Rattus norvegicus Stk11ip, Serine/threonine-protein kinase 11-interacting protein

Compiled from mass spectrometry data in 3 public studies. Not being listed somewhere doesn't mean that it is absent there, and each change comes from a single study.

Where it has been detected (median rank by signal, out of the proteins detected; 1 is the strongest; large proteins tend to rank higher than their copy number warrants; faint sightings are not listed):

• NR8383 cells; #3600 of 6000 (1 study)
• neurointermediate lobe of pituitary; #5400 of 7800 (1 study)

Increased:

• 3D spheroid culture vs 2D monolayer culture — primary cells from DMBA-induced mammary tumours of female Wistar rats, expanded in culture — 1.8-fold (n=5)